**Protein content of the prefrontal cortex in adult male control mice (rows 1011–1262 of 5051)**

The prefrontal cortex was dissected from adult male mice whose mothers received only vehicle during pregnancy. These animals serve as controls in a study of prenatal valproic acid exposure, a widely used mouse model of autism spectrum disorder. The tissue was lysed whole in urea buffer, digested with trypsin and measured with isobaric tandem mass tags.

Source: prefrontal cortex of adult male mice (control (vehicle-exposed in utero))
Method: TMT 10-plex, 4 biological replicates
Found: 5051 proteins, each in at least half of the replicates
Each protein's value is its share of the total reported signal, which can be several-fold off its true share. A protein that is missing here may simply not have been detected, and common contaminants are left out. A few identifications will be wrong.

Arpc5 (Actin-related protein 2/3 complex subunit 5): 260 ppm; Atp5pf (ATP synthase peripheral stalk subunit F6, mitochondrial): 260 ppm; Ctsd (Cathepsin D): 260 ppm; Ap2s1 (AP-2 complex subunit sigma): 260 ppm; Camk2d (Calcium/calmodulin-dependent protein kinase type II subunit delta): 260 ppm; Gja1 (Gap junction alpha-1 protein): 260 ppm; Pdk3 ([Pyruvate dehydrogenase (acetyl-transferring)] kinase isozyme 3, mitochondrial): 250 ppm; Chmp3 (Charged multivesicular body protein 3): 250 ppm; Impa1 (Inositol monophosphatase 1): 250 ppm; Srrt (Serrate RNA effector molecule homolog): 250 ppm; Pgam5 (Serine/threonine-protein phosphatase PGAM5, mitochondrial): 250 ppm; Numbl (Numb-like protein): 250 ppm; Cox7c (Cytochrome c oxidase subunit 7C, mitochondrial): 250 ppm; Septin8 (Septin-8): 250 ppm; Rpl35a (Large ribosomal subunit protein eL33): 250 ppm; Psmd13 (26S proteasome non-ATPase regulatory subunit 13): 250 ppm; Psmc1 (26S proteasome regulatory subunit 4): 250 ppm; Kcnab2 (Voltage-gated potassium channel subunit beta-2): 250 ppm; Prkca (Protein kinase C alpha type): 250 ppm; Ndufs4 (NADH dehydrogenase [ubiquinone] iron-sulfur protein 4, mitochondrial): 250 ppm; Mtpn (Myotrophin): 250 ppm; Sars1 (Serine--tRNA ligase, cytoplasmic): 250 ppm; Eif5 (Eukaryotic translation initiation factor 5): 250 ppm.
Srrm2 (Serine/arginine repetitive matrix protein 2): 250 ppm; Arl8a (ADP-ribosylation factor-like protein 8A): 250 ppm; Dctn3 (Dynactin subunit 3): 250 ppm; Snap47 (Synaptosomal-associated protein 47): 250 ppm; Tjp1 (Tight junction protein 1): 250 ppm; Nacad (NAC-alpha domain-containing protein 1): 250 ppm; Ppp2r5e (Serine/threonine-protein phosphatase 2A 56 kDa regulatory subunit epsilon isoform): 250 ppm; Vcpip1 (Deubiquitinating protein VCPIP1): 250 ppm; Sacm1l (Phosphatidylinositol-3-phosphatase SAC1): 250 ppm; Dlgap4 (Disks large-associated protein 4): 250 ppm; Tcea1 (Transcription elongation factor A protein 1): 250 ppm; Hsd17b12 (Very-long-chain 3-oxoacyl-CoA reductase): 250 ppm; Mical3 ([F-actin]-monooxygenase MICAL3): 250 ppm; Tfg (TFG protein): 250 ppm; Prepl (Prolyl endopeptidase-like): 250 ppm; Psmd8 (26S proteasome non-ATPase regulatory subunit 8): 250 ppm; Coro7 (Coronin-7): 250 ppm; Prrt2 (Proline-rich transmembrane protein 2): 250 ppm; Relch (RAB11-binding protein RELCH): 250 ppm; Psma3 (Proteasome subunit alpha type-3): 250 ppm; Prickle2 (Prickle-like protein 2): 250 ppm; Dgkz (Diacylglycerol kinase zeta): 250 ppm; Maoa (Amine oxidase [flavin-containing] A): 250 ppm.
Gng3 (Guanine nucleotide-binding protein G(I)/G(S)/G(O) subunit gamma-3): 250 ppm; Atp6v1f (V-type proton ATPase subunit F): 250 ppm; Wfs1 (Wolframin): 250 ppm; Prnp (Major prion protein): 250 ppm; Capn2 (Calpain-2 catalytic subunit): 250 ppm; Rpl26 (Large ribosomal subunit protein uL24): 250 ppm; Ddx19a (ATP-dependent RNA helicase DDX19A): 250 ppm; Dgkh (Diacylglycerol kinase, eta): 250 ppm; Stub1 (E3 ubiquitin-protein ligase CHIP): 240 ppm; Ndufs7 (NADH dehydrogenase [ubiquinone] iron-sulfur protein 7, mitochondrial): 240 ppm; Naa15 (N-alpha-acetyltransferase 15, NatA auxiliary subunit): 240 ppm; Txnrd1 (Thioredoxin reductase 1, cytoplasmic): 240 ppm; Pitpnm1 (Membrane-associated phosphatidylinositol transfer protein 1): 240 ppm; Psma7 (Proteasome subunit alpha type-7): 240 ppm; Acad8 (Isobutyryl-CoA dehydrogenase, mitochondrial): 240 ppm; Tomm34 (Mitochondrial import receptor subunit TOM34): 240 ppm; Arfgef2 (Brefeldin A-inhibited guanine nucleotide-exchange protein 2): 240 ppm; Erlin2 (Erlin-2): 240 ppm; Pgrmc1 (Membrane-associated progesterone receptor component 1): 240 ppm; Rps7 (Small ribosomal subunit protein eS7): 240 ppm; Sf3b3 (Splicing factor 3B subunit 3): 240 ppm; Mark2 (Serine/threonine-protein kinase MARK2): 240 ppm; Plaa (Phospholipase A-2-activating protein): 240 ppm.
Mmut (Methylmalonyl-CoA mutase, mitochondrial): 240 ppm; Aifm1 (Apoptosis-inducing factor 1, mitochondrial): 240 ppm; Psmb7 (Proteasome subunit beta type-7): 240 ppm; Hnrnpll (Heterogeneous nuclear ribonucleoprotein L-like): 240 ppm; Hibch (3-hydroxyisobutyryl-CoA hydrolase, mitochondrial): 240 ppm; Tom1l2 (TOM1-like protein 2): 240 ppm; Clstn1 (Calsyntenin-1): 240 ppm; Flot1 (Flotillin-1): 240 ppm; Prkar2a (cAMP-dependent protein kinase type II-alpha regulatory subunit): 240 ppm; Psmb2 (Proteasome subunit beta type-2): 240 ppm; App (Amyloid-beta precursor protein): 240 ppm; Mtor (Serine/threonine-protein kinase mTOR): 240 ppm; Myl6 (Myosin light polypeptide 6): 240 ppm; Rps12 (Small ribosomal subunit protein eS12): 240 ppm; Cacna2d3 (Voltage-dependent calcium channel subunit alpha-2/delta-3): 240 ppm; Map7d1 (MAP7 domain-containing protein 1): 240 ppm; Ppp2r5d (Serine/threonine-protein phosphatase 2A 56 kDa regulatory subunit): 240 ppm; Magi2 (Membrane-associated guanylate kinase, WW and PDZ domain-containing protein 2): 240 ppm; Rbm14 (RNA-binding protein 14): 240 ppm; Erc1 (ELKS/Rab6-interacting/CAST family member 1): 240 ppm; Mecp2 (Methyl-CpG-binding protein 2): 240 ppm; Ppib (Peptidyl-prolyl cis-trans isomerase B): 240 ppm; Phactr1 (Phosphatase and actin regulator 1): 240 ppm.
Grhpr (Glyoxylate reductase/hydroxypyruvate reductase): 240 ppm; Negr1 (Neuronal growth regulator 1): 240 ppm; Agap3 (Arf-GAP with GTPase, ANK repeat and PH domain-containing protein 3): 240 ppm; Hsd17b4 (Peroxisomal multifunctional enzyme type 2): 240 ppm; Chmp4b (Charged multivesicular body protein 4b): 240 ppm; Pak2 (Serine/threonine-protein kinase PAK 2): 240 ppm; Psmd11 (26S proteasome non-ATPase regulatory subunit 11): 240 ppm; Gnas (Guanine nucleotide-binding protein G(s) subunit alpha isoforms XLas): 240 ppm; Myef2 (Myelin expression factor 2): 240 ppm; Kctd16 (BTB/POZ domain-containing protein KCTD16): 240 ppm; Lingo1 (Leucine-rich repeat and immunoglobulin-like domain-containing nogo receptor-interacting protein 1): 240 ppm; Prex1 (Phosphatidylinositol 3,4,5-trisphosphate-dependent Rac exchanger 1 protein): 240 ppm; Gmfb (Glia maturation factor beta): 240 ppm; Psmd14 (26S proteasome non-ATPase regulatory subunit 14): 230 ppm; Snrnp200 (U5 small nuclear ribonucleoprotein 200 kDa helicase): 230 ppm; Qars1 (Glutamine--tRNA ligase): 230 ppm; G6pdx (Glucose-6-phosphate 1-dehydrogenase X): 230 ppm; Fnbp1l (Formin-binding protein 1-like): 230 ppm; Hspa1a/Hspa1b (Heat shock 70 kDa protein 1A): 230 ppm; Wnk2 (Serine/threonine-protein kinase WNK2): 230 ppm; Pitpnm2 (Membrane-associated phosphatidylinositol transfer protein 2): 230 ppm; Rpl29 (Large ribosomal subunit protein eL29): 230 ppm; Camk1d (Calcium/calmodulin-dependent protein kinase type 1D): 230 ppm.
Elfn2 (Protein phosphatase 1 regulatory subunit 29): 230 ppm; Tnpo2 (Transportin-2): 230 ppm; Usp15 (Ubiquitin carboxyl-terminal hydrolase 15): 230 ppm; Eif4a3 (Eukaryotic initiation factor 4A-III): 230 ppm; Ptms (Parathymosin): 230 ppm; Enah (Protein enabled homolog): 230 ppm; Cox5a (Cytochrome c oxidase subunit 5A, mitochondrial): 230 ppm; Add3 (Gamma-adducin): 230 ppm; Ccar2 (Cell cycle and apoptosis regulator protein 2): 230 ppm; Rpl10a (Large ribosomal subunit protein uL1): 230 ppm; Rabggta (Geranylgeranyl transferase type-2 subunit alpha): 230 ppm; Olfm1 (Noelin): 230 ppm; Stxbp5l (Syntaxin-binding protein 5-like): 230 ppm; Slc6a17 (Sodium-dependent neutral amino acid transporter SLC6A17): 230 ppm; Hspg2 (Basement membrane-specific heparan sulfate proteoglycan core protein): 230 ppm; Nptxr (Neuronal pentraxin receptor): 230 ppm; Ablim2 (Actin-binding LIM protein 2): 230 ppm; Dab2ip (Disabled homolog 2-interacting protein): 230 ppm; Smarcc2 (SWI/SNF complex subunit SMARCC2): 230 ppm; Lancl1 (Glutathione S-transferase LANCL1): 230 ppm; Napa (Alpha-soluble NSF attachment protein): 230 ppm; Pmpca (Mitochondrial-processing peptidase subunit alpha): 230 ppm; Agl (Amylo-1,6-glucosidase, 4-alpha-glucanotransferase): 230 ppm.
Rpl34 (Large ribosomal subunit protein eL34): 230 ppm; Rida (2-iminobutanoate/2-iminopropanoate deaminase): 230 ppm; Prep (Prolyl endopeptidase): 230 ppm; Ndufa5 (NADH dehydrogenase [ubiquinone] 1 alpha subcomplex subunit 5): 230 ppm; Gng13 (Guanine nucleotide-binding protein G(I)/G(S)/G(O) subunit gamma-13): 230 ppm; Stx7 (Syntaxin-7): 230 ppm; Rpl31 (Large ribosomal subunit protein eL31): 230 ppm; Ddx46 (Probable ATP-dependent RNA helicase DDX46): 230 ppm; Gsto1 (Glutathione S-transferase omega-1): 230 ppm; Adprh (ADP-ribosylhydrolase ARH1): 230 ppm; Astn1 (Astrotactin-1): 220 ppm; Sf3b2 (Splicing factor 3B subunit 2): 220 ppm; Rpl10/Rpl10l (Large ribosomal subunit protein uL16): 220 ppm; Rnh1 (Ribonuclease inhibitor): 220 ppm; Acot1 (Acyl-coenzyme A thioesterase 1): 220 ppm; Hebp1 (Heme-binding protein 1): 220 ppm; Itsn2 (Intersectin-2): 220 ppm; Diaph1 (Protein diaphanous homolog 1): 220 ppm; Hdgf (Hepatoma-derived growth factor): 220 ppm; Eef1d (Elongation factor 1-delta): 220 ppm; Cadm1 (Cell adhesion molecule 1): 220 ppm; Myh14 (Myosin-14): 220 ppm; Khdrbs1 (KH domain-containing, RNA-binding, signal transduction-associated protein 1): 220 ppm.
Sf3b1 (Splicing factor 3B subunit 1): 220 ppm; Sri (Sorcin): 220 ppm; Chd2/Chd1 (Chromodomain-helicase-DNA-binding protein 2): 220 ppm; Rpl18a (Large ribosomal subunit protein eL20): 220 ppm; Ppp3cb (Serine/threonine-protein phosphatase 2B catalytic subunit beta isoform): 220 ppm; Gpx4 (Phospholipid hydroperoxide glutathione peroxidase GPX4): 220 ppm; Hint1 (Adenosine 5'-monophosphoramidase HINT1): 220 ppm; Mapk8ip3 (C-Jun-amino-terminal kinase-interacting protein 3): 220 ppm; Eif3b (Eukaryotic translation initiation factor 3 subunit B): 220 ppm; Capn5 (Calpain-5): 220 ppm; Pcbp2 (Poly(rC)-binding protein 2): 220 ppm; Ipo7 (Importin-7): 220 ppm; Gabrg2 (Gamma-aminobutyric acid receptor subunit gamma-2): 220 ppm; Sfxn3 (Sideroflexin-3): 220 ppm; Ndufb9 (NADH dehydrogenase [ubiquinone] 1 beta subcomplex subunit 9): 220 ppm; Slc25a1 (Tricarboxylate transport protein, mitochondrial): 220 ppm; Gnb2 (Guanine nucleotide-binding protein G(I)/G(S)/G(T) subunit beta-2): 220 ppm; Gad1 (Glutamate decarboxylase 1): 220 ppm; Arhgap21 (Rho GTPase-activating protein 21): 220 ppm; Ahnak (AHNAK nucleoprotein (desmoyokin)): 220 ppm; Ilf3 (Interleukin enhancer-binding factor 3): 220 ppm; Tardbp (TAR DNA-binding protein 43): 220 ppm; Oat (Ornithine aminotransferase, mitochondrial): 220 ppm.
Ywhab (14-3-3 protein beta/alpha): 220 ppm; Ptpa (Serine/threonine-protein phosphatase 2A activator): 220 ppm; Cmas (N-acylneuraminate cytidylyltransferase): 220 ppm; Cars1 (Cysteine--tRNA ligase, cytoplasmic): 220 ppm; Rapgef4 (Rap guanine nucleotide exchange factor 4): 220 ppm; H1-0 (Histone H1.0): 220 ppm; Cops3 (COP9 signalosome complex subunit 3): 220 ppm; Pdia6 (Protein disulfide-isomerase A6): 220 ppm; Mat2a (S-adenosylmethionine synthase isoform type-2): 220 ppm; Hnrnpab (Heterogeneous nuclear ribonucleoprotein A/B): 220 ppm; Tbc1d24 (TBC1 domain family member 24): 220 ppm; Acsbg1 (Long-chain-fatty-acid--CoA ligase ACSBG1): 220 ppm; Exoc7 (Exocyst complex component 7): 220 ppm; Farsa (Phenylalanine--tRNA ligase alpha subunit): 220 ppm; Nmt1 (Glycylpeptide N-tetradecanoyltransferase 1): 220 ppm; Psmd6 (26S proteasome non-ATPase regulatory subunit 6): 220 ppm; Srgap2 (SLIT-ROBO Rho GTPase-activating protein 2): 220 ppm; Eif4g2 (Eukaryotic translation initiation factor 4 gamma 2): 220 ppm; Braf (Serine/threonine-protein kinase B-raf): 220 ppm; Srsf1 (Serine/arginine-rich splicing factor 1): 220 ppm; Nrxn3 (Neurexin-3): 220 ppm; Fry (Protein furry homolog): 220 ppm; Map1s (Microtubule-associated protein 1S): 220 ppm.
Aldh4a1 (Delta-1-pyrroline-5-carboxylate dehydrogenase, mitochondrial): 220 ppm; Zc2hc1a (Zinc finger C2HC domain-containing protein 1A): 220 ppm; Aldh9a1 (4-trimethylaminobutyraldehyde dehydrogenase): 220 ppm; Tst (Thiosulfate sulfurtransferase): 210 ppm; Slc12a2 (Solute carrier family 12 member 2): 210 ppm; Hook3 (Protein Hook homolog 3): 210 ppm; Eif3h (Eukaryotic translation initiation factor 3 subunit H): 210 ppm; Gnl1 (Guanine nucleotide-binding protein-like 1): 210 ppm; Sub1 (Activated RNA polymerase II transcriptional coactivator p15): 210 ppm; Psd (PH and SEC7 domain-containing protein 1): 210 ppm; Snx5 (Sorting nexin-5): 210 ppm; Rplp0 (Large ribosomal subunit protein uL10): 210 ppm; Wipf2 (WAS/WASL-interacting protein family member 2): 210 ppm; Dhx15 (ATP-dependent RNA helicase DHX15): 210 ppm; Pnn (Pinin): 210 ppm; Rpl23 (Large ribosomal subunit protein uL14): 210 ppm; Timm10 (Mitochondrial import inner membrane translocase subunit Tim10): 210 ppm; Serpina1a/Serpina1c (Alpha-1-antitrypsin 1-1): 210 ppm; Fsd1 (Fibronectin type III and SPRY domain-containing protein 1): 210 ppm; Mapk10 (Mitogen-activated protein kinase 10): 210 ppm; Agk (Acylglycerol kinase, mitochondrial): 210 ppm; Pcyt2 (Ethanolamine-phosphate cytidylyltransferase): 210 ppm; Eif3e (Eukaryotic translation initiation factor 3 subunit E): 210 ppm.
Nckipsd (NCK-interacting protein with SH3 domain): 210 ppm; Rangap1 (Ran GTPase-activating protein 1): 210 ppm; Pcnp (PEST proteolytic signal-containing nuclear protein): 210 ppm; Cnot1 (CCR4-NOT transcription complex subunit 1): 210 ppm; Gabbr2 (Gamma-aminobutyric acid type B receptor subunit 2): 210 ppm; Lrpap1 (Alpha-2-macroglobulin receptor-associated protein): 210 ppm; Bcap31 (B-cell receptor-associated protein 31): 210 ppm; Fis1 (Mitochondrial fission 1 protein): 210 ppm; Top1 (DNA topoisomerase 1): 210 ppm; Uba6 (Ubiquitin-like modifier-activating enzyme 6): 210 ppm; Acap2 (Arf-GAP with coiled-coil, ANK repeat and PH domain-containing protein 2): 210 ppm; Pea15 (Astrocytic phosphoprotein PEA-15): 210 ppm; Spg7 (Mitochondrial inner membrane m-AAA protease component paraplegin): 210 ppm; Vps4a (Vacuolar protein sorting-associated protein 4A): 210 ppm; Arfip2 (Arfaptin-2): 210 ppm; Plekha5 (Pleckstrin homology domain-containing, family A member 5): 210 ppm; Spag9 (C-Jun-amino-terminal kinase-interacting protein 4): 210 ppm; Ppme1 (Protein phosphatase methylesterase 1): 210 ppm; Tomm5 (Mitochondrial import receptor subunit TOM5 homolog): 210 ppm; Dnaja1 (DnaJ homolog subfamily A member 1): 210 ppm; Arhgap44 (Rho GTPase-activating protein 44): 210 ppm; Vbp1 (Prefoldin subunit 3): 210 ppm.